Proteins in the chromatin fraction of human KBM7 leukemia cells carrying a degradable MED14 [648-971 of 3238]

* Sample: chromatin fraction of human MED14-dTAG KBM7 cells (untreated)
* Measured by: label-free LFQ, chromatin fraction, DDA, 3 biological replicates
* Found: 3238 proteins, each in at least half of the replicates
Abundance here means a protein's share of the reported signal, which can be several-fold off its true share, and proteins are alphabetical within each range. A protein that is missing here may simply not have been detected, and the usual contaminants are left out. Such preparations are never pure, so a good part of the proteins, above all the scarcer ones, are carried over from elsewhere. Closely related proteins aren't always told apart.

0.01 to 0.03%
* AAAS, Aladin
* AATF, Protein AATF
* ABCE1, ATP-binding cassette sub-family E member 1
* ACSL4, Long-chain-fatty-acid--CoA ligase 4
* ACTR2, Actin-related protein 2
* AGPS, Alkyldihydroxyacetonephosphate synthase, peroxisomal
* AHCY, Adenosylhomocysteinase
* ALDH18A1, Delta-1-pyrroline-5-carboxylate synthase
* ANAPC7, Anaphase-promoting complex subunit 7
* AP2B1, AP-2 complex subunit beta
* APOBEC3B, DNA dC->dU-editing enzyme APOBEC-3B
* APOBEC3C, DNA dC->dU-editing enzyme APOBEC-3C
* AQR, RNA helicase aquarius
* ARGLU1, Arginine and glutamate-rich protein 1
* ARHGAP15, Rho GTPase-activating protein 15
* ARHGEF2, Rho guanine nucleotide exchange factor 2
* ARID2, AT-rich interactive domain-containing protein 2
* ARPC2, Actin-related protein 2/3 complex subunit 2
* ASH2L, Set1/Ash2 histone methyltransferase complex subunit ASH2
* ATP2A2, Sarcoplasmic/endoplasmic reticulum calcium ATPase 2
* ATP5PB, ATP synthase peripheral stalk subunit b, mitochondrial
* AURKA, Aurora kinase A
* AURKB, Aurora kinase B
* BAZ2A, Bromodomain adjacent to zinc finger domain protein 2A
* BLM, RecQ-like DNA helicase BLM
* BOD1L1, Biorientation of chromosomes in cell division protein 1-like 1
* BPTF, Bromodomain PHD finger transcription factor
* BUD31, Protein BUD31 homolog
* CACYBP, Calcyclin-binding protein
* CAPZA1, F-actin-capping protein subunit alpha-1
* CBFB, Core-binding factor subunit beta
* CCAR2, Cell cycle and apoptosis regulator protein 2
* CCDC47, PAT complex subunit CCDC47
* CCDC86, Coiled-coil domain-containing protein 86
* CCT6A, T-complex protein 1 subunit zeta
* CCT7, T-complex protein 1 subunit eta
* CDC23, Cell division cycle protein 23 homolog
* CDC27, Cell division cycle protein 27 homolog
* CDC40, Pre-mRNA-processing factor 17
* CDC73, Parafibromin
* CDCA8, Borealin
* CDK11A/CDK11B, Cyclin-dependent kinase 11A
* CDK12, Cyclin-dependent kinase 12
* CDKN2AIP, CDKN2A-interacting protein
* CELF1, CUGBP Elav-like family member 1
* CENPF, Centromere protein F
* CENPV, Centromere protein V
* CGGBP1, CGG triplet repeat-binding protein 1
* CHAF1A, Chromatin assembly factor 1 subunit A
* CHAMP1, Chromosome alignment-maintaining phosphoprotein 1
* CHCHD3, MICOS complex subunit MIC19
* CHD1, Chromodomain-helicase-DNA-binding protein 1
* CHD8, Chromodomain-helicase-DNA-binding protein 8
* CHTOP, Chromatin target of PRMT1 protein
* CIRBP, Cold-inducible RNA-binding protein
* CISD2, CDGSH iron-sulfur domain-containing protein 2
* CKAP2, Cytoskeleton-associated protein 2
* CNBP, CCHC-type zinc finger nucleic acid binding protein
* COIL, Coilin
* COPA, Coatomer subunit alpha
* COPB1, Coatomer subunit beta
* COPB2, Coatomer subunit beta'
* COPG1, Coatomer subunit gamma-1
* COX7A2, Cytochrome c oxidase subunit 7A2, mitochondrial
* CPNE3, Copine-3
* CPSF7, Cleavage and polyadenylation specificity factor subunit 7
* CPT1A, Carnitine O-palmitoyltransferase 1, liver isoform
* CREBBP, CREB-binding protein
* CRNKL1, Crooked neck-like protein 1
* CS, Citrate synthase, mitochondrial
* CSDE1, Cold shock domain-containing protein E1
* CTBP1, C-terminal-binding protein 1
* CTBP2, C-terminal-binding protein 2
* CTNNBL1, Beta-catenin-like protein 1
* CUL1, Cullin-1
* CWC15, Spliceosome-associated protein CWC15 homolog
* CWC22, Pre-mRNA-splicing factor CWC22 homolog
* CYFIP1, Cytoplasmic FMR1-interacting protein 1
* DAD1, Dolichyl-diphosphooligosaccharide--protein glycosyltransferase subunit DAD1
* DARS1, Aspartate--tRNA ligase, cytoplasmic
* DCAF7, DDB1- and CUL4-associated factor 7
* DDX41, Probable ATP-dependent RNA helicase DDX41
* DDX51, ATP-dependent RNA helicase DDX51
* DHX37, Probable ATP-dependent RNA helicase DHX37
* DNAJA2, DnaJ homolog subfamily A member 2
* DNAJB11, DnaJ homolog subfamily B member 11
* DOCK11, Dedicator of cytokinesis protein 11
* DRG1, Developmentally-regulated GTP-binding protein 1
* EED, Polycomb protein EED
* EHMT1, Histone-lysine N-methyltransferase EHMT1
* EHMT2, Histone-lysine N-methyltransferase EHMT2
* EIF2A, Eukaryotic translation initiation factor 2A
* EIF2AK2, Interferon-induced, double-stranded RNA-activated protein kinase
* EIF4G1, Eukaryotic translation initiation factor 4 gamma 1
* EMC1, ER membrane protein complex subunit 1
* ENY2, Transcription and mRNA export factor ENY2
* EP400, E1A-binding protein p400
* EPRS1, Bifunctional glutamate/proline--tRNA ligase
* ERLIN2, Erlin-2
* EXOSC3, Exosome complex component RRP40
* EXOSC4, Exosome complex component RRP41
* EXOSC6, Exosome complex component MTR3
* EXOSC7, Exosome complex component RRP42
* EXOSC9, Exosome complex component RRP45
* EZH2, Histone-lysine N-methyltransferase EZH2
* FAM98B, Protein FAM98B
* FARSA, Phenylalanine--tRNA ligase alpha subunit
* FARSB, Phenylalanine--tRNA ligase beta subunit
* FDFT1, Squalene synthase
* FERMT3, Fermitin family homolog 3
* FIP1L1, Pre-mRNA 3'-end-processing factor FIP1
* FKBP3, Peptidyl-prolyl cis-trans isomerase FKBP3
* FKBP4, Peptidyl-prolyl cis-trans isomerase FKBP4
* G3BP1, Ras GTPase-activating protein-binding protein 1
* GAR1, H/ACA ribonucleoprotein complex subunit 1
* GCN1, Stalled ribosome sensor GCN1
* GGH, Gamma-glutamyl hydrolase
* GLUD1/GLUD2, Glutamate dehydrogenase 1, mitochondrial
* GNL2, Nucleolar GTP-binding protein 2
* GNPNAT1, Glucosamine 6-phosphate N-acetyltransferase
* GRWD1, Glutamate-rich WD repeat-containing protein 1
* GTF3C4, General transcription factor 3C polypeptide 4
* HADHB, Trifunctional enzyme subunit beta, mitochondrial
* HELLS, Lymphoid-specific helicase
* HMGA2, High mobility group protein HMGI-C
* HSD17B11, Estradiol 17-beta-dehydrogenase 11
* HSP90B1, Endoplasmin
* HTATSF1, 17S U2 SnRNP complex component HTATSF1
* HYOU1, Hypoxia up-regulated protein 1
* IARS1, Isoleucine--tRNA ligase, cytoplasmic
* IDH2, Isocitrate dehydrogenase [NADP], mitochondrial
* IKZF2, Zinc finger protein Helios
* IMP3, U3 small nucleolar ribonucleoprotein protein IMP3
* IMPDH2, Inosine-5'-monophosphate dehydrogenase 2
* INTS1, Integrator complex subunit 1
* INTS3, Integrator complex subunit 3
* INTS7, Integrator complex subunit 7
* IQGAP2, Ras GTPase-activating-like protein IQGAP2
* KAT7, Histone acetyltransferase KAT7
* KDM2A, Lysine-specific demethylase 2A
* KIF20A, Kinesin-like protein KIF20A
* KIF23, Kinesin-like protein KIF23
* KIFC1, Kinesin-like protein KIFC1
* KRI1, Protein KRI1 homolog
* KRR1, KRR1 small subunit processome component homolog
* LIG3, DNA ligase 3
* LSM2, U6 snRNA-associated Sm-like protein LSm2
* LSM8, U6 snRNA-associated Sm-like protein LSm8
* LUC7L3, Luc7-like protein 3
* MAGT1, Dolichyl-diphosphooligosaccharide--protein glycosyltransferase subunit MAGT1
* MAPRE1, Microtubule-associated protein RP/EB family member 1
* MAX, Protein max
* MAZ, Myc-associated zinc finger protein
* MBD3, Methyl-CpG-binding domain protein 3
* MCTS1, Malignant T-cell-amplified sequence 1
* MECP2, Methyl-CpG-binding protein 2
* MFAP1, Microfibrillar-associated protein 1
* MGST1, Microsomal glutathione S-transferase 1
* MIDEAS, Mitotic deacetylase-associated SANT domain protein
* MORC3, MORC family CW-type zinc finger protein 3
* MORF4L1, Mortality factor 4-like protein 1
* MPG, DNA-3-methyladenine glycosylase
* MRE11, Double-strand break repair protein MRE11
* MT-CO2, Cytochrome c oxidase subunit 2
* MTCH2, Mitochondrial carrier homolog 2
* MYL6, Myosin light polypeptide 6
* NAP1L1, Nucleosome assembly protein 1-like 1
* NBN, Nibrin
* NCAPG, Condensin complex subunit 3
* NCKAP1L, Nck-associated protein 1-like
* NCOA5, Nuclear receptor coactivator 5
* NDUFA4, Cytochrome c oxidase subunit NDUFA4
* NDUFS2, NADH dehydrogenase [ubiquinone] iron-sulfur protein 2, mitochondrial
* NDUFV1, NADH dehydrogenase [ubiquinone] flavoprotein 1, mitochondrial
* NFATC2, Nuclear factor of activated T-cells, cytoplasmic 2
* NGDN, Neuroguidin
* NOL10, Nucleolar protein 10
* NOMO1, BOS complex subunit NOMO1
* NOP10, H/ACA ribonucleoprotein complex subunit 3
* NOP16, Nucleolar protein 16
* NPM3, Nucleoplasmin-3
* NSA2, Ribosome biogenesis protein NSA2 homolog
* NSD3, Histone-lysine N-methyltransferase NSD3
* NUP35, Nucleoporin NUP35
* NUP58, Nucleoporin p58/p45
* NUP88, Nuclear pore complex protein Nup88
* NVL, Nuclear valosin-containing protein-like
* NXF1, Nuclear RNA export factor 1
* ORC3, Origin recognition complex subunit 3
* PAICS, Bifunctional phosphoribosylaminoimidazole carboxylase/phosphoribosylaminoimidazole succinocarboxamide synthetase
* PAK1IP1, p21-activated protein kinase-interacting protein 1
* PCLAF, PCNA-associated factor
* PDS5B, Sister chromatid cohesion protein PDS5 homolog B
* PFKP, ATP-dependent 6-phosphofructokinase, platelet type
* PHF14, PHD finger protein 14
* PHF3, PHD finger protein 3
* PHF5A, PHD finger-like domain-containing protein 5A
* PHF8, Histone lysine demethylase PHF8
* PIN4, Peptidyl-prolyl cis-trans isomerase NIMA-interacting 4
* PINX1, PIN2/TERF1-interacting telomerase inhibitor 1
* PML, Protein PML
* PNO1, RNA-binding protein PNO1
* POLR1F, DNA-directed RNA polymerase I subunit RPA43
* POLR1G, DNA-directed RNA polymerase I subunit RPA34
* POLR2H, DNA-directed RNA polymerases I, II, and III subunit RPABC3
* POU2F1, POU domain, class 2, transcription factor 1
* PPAN, Suppressor of SWI4 1 homolog
* PPHLN1, Periphilin 1
* PPIG, Peptidyl-prolyl cis-trans isomerase G
* PPP1CB, Serine/threonine-protein phosphatase PP1-beta catalytic subunit
* PPP1CC, Serine/threonine-protein phosphatase PP1-gamma catalytic subunit
* PPP1R8, Nuclear inhibitor of protein phosphatase 1
* PRMT1, Protein arginine N-methyltransferase 1
* PRPF31, U4/U6 small nuclear ribonucleoprotein Prp31
* PRPS1, Ribose-phosphate pyrophosphokinase 1
* PTGES3, Prostaglandin E synthase 3
* PTPN6, Tyrosine-protein phosphatase non-receptor type 6
* QKI, KH domain-containing RNA-binding protein QKI
* RAB1A, Ras-related protein Rab-1A
* RAB5C, Ras-related protein Rab-5C
* RBBP5, Retinoblastoma-binding protein 5
* RBM12B, RNA-binding protein 12B
* RBM19, Probable RNA-binding protein 19
* RBM22, Pre-mRNA-splicing factor RBM22
* RBM26, RNA-binding protein 26
* RBM27, RNA-binding protein 27
* RBM34, RNA-binding protein 34
* RBPJ, Recombining binding protein suppressor of hairless
* RCL1, RNA 3'-terminal phosphate cyclase-like protein
* RCOR1, REST corepressor 1
* RNF2, E3 ubiquitin-protein ligase RING2
* RPA2, Replication protein A 32 kDa subunit
* RPA3, Replication protein A 14 kDa subunit
* RPL21, Large ribosomal subunit protein eL21
* RPL27, Large ribosomal subunit protein eL27
* RPL29, Large ribosomal subunit protein eL29
* RPL32, Large ribosomal subunit protein eL32
* RPL7L1, Ribosomal protein uL30-like
* RPLP1, Large ribosomal subunit protein P1
* RPRD2, Regulation of nuclear pre-mRNA domain-containing protein 2
* RPS15A, Small ribosomal subunit protein uS8
* RPS21, Small ribosomal subunit protein eS21
* RPS23, Small ribosomal subunit protein uS12
* RPS27, Small ribosomal subunit protein eS27
* RRBP1, Ribosome-binding protein 1
* RREB1, Ras-responsive element-binding protein 1
* RRM1, Ribonucleoside-diphosphate reductase large subunit
* RRP7A, Ribosomal RNA-processing protein 7 homolog A
* RSF1, Remodeling and spacing factor 1
* RUNX1, Runt-related transcription factor 1
* SCAF11, Protein SCAF11
* SCML2, Sex comb on midleg-like protein 2
* SEC61A1, Protein transport protein Sec61 subunit alpha isoform 1
* SEC63, Translocation protein SEC63 homolog
* SEPTIN9, Septin-9
* SF3B4, Splicing factor 3B subunit 4
* SHMT2, Serine hydroxymethyltransferase, mitochondrial
* SLTM, SAFB-like transcription modulator
* SMARCA2, SWI/SNF-related matrix-associated actin-dependent regulator of chromatin subfamily A member 2
* SMARCD1, SWI/SNF-related matrix-associated actin-dependent regulator of chromatin subfamily D member 1
* SMNDC1, Survival of motor neuron-related-splicing factor 30
* SMPD4, Sphingomyelin phosphodiesterase 4
* SPCS2, Signal peptidase complex subunit 2
* SPCS3, Signal peptidase complex subunit 3
* SPEN, Msx2-interacting protein
* SRBD1, S1 RNA-binding domain-containing protein 1
* SRP14, Signal recognition particle 14 kDa protein
* SRP68, Signal recognition particle subunit SRP68
* SRP72, Signal recognition particle subunit SRP72
* SRPRB, Signal recognition particle receptor subunit beta
* SSB, Lupus La protein
* SSR4, Translocon-associated protein subunit delta
* STIP1, Stress-induced-phosphoprotein 1
* STK10, Serine/threonine-protein kinase 10
* STOML2, Stomatin-like protein 2, mitochondrial
* STRAP, Serine-threonine kinase receptor-associated protein
* STT3B, Dolichyl-diphosphooligosaccharide--protein glycosyltransferase subunit STT3B
* SUGP2, SURP and G-patch domain-containing protein 2
* SUMO1, Small ubiquitin-related modifier 1
* SUN2, SUN domain-containing protein 2
* SUPT5H, Transcription elongation factor SPT5
* SUZ12, Polycomb protein SUZ12
* SYNE1, Nesprin-1
* TAGLN2, Transgelin-2
* TASOR, Protein TASOR
* TECR, Very-long-chain enoyl-CoA reductase
* TFCP2, Alpha-globin transcription factor CP2
* TFIP11, Tuftelin-interacting protein 11
* THOC5, THO complex subunit 5
* THYN1, Thymocyte nuclear protein 1
* TIMM8A, Mitochondrial import inner membrane translocase subunit Tim8 A
* TIMM8B, Mitochondrial import inner membrane translocase subunit Tim8 B
* TLN1, Talin-1
* TMEM209, Transmembrane protein 209
* TMEM214, Transmembrane protein 214
* TOMM40, Mitochondrial import receptor subunit TOM40 homolog
* TOMM70, Mitochondrial import receptor subunit TOM70
* TOPBP1, DNA topoisomerase 2-binding protein 1
* TP53BP1, TP53-binding protein 1
* TPT1, Translationally-controlled tumor protein
* TRA2A, Transformer-2 protein homolog alpha
* TRIR, Telomerase RNA component interacting RNase
* TUBA1C, Tubulin alpha-1C chain
* UPF1, Regulator of nonsense transcripts 1
* URB2, Unhealthy ribosome biogenesis protein 2 homolog
* USP3, Ubiquitin carboxyl-terminal hydrolase 3
* USP48, Ubiquitin carboxyl-terminal hydrolase 48
* UTP11, Probable U3 small nucleolar RNA-associated protein 11
* VASP, Vasodilator-stimulated phosphoprotein
* VPS35, Vacuolar protein sorting-associated protein 35
* WAPL, Wings apart-like protein homolog
* WDR33, pre-mRNA 3' end processing protein WDR33
* WDR5, WD repeat-containing protein 5
* WIZ, Protein Wiz
* WTAP, Pre-mRNA-splicing regulator WTAP
* XAB2, Pre-mRNA-splicing factor SYF1
* YWHAZ, 14-3-3 protein zeta/delta
* ZC3H14, Zinc finger CCCH domain-containing protein 14
* ZC3HAV1, Zinc finger CCCH-type antiviral protein 1
* ZMYM4, Zinc finger MYM-type protein 4
* ZMYND8, MYND-type zinc finger-containing chromatin reader ZMYND8
* ZNF512, Zinc finger protein 512
* ZNF609, Zinc finger protein 609
* ZNF706, Zinc finger protein 706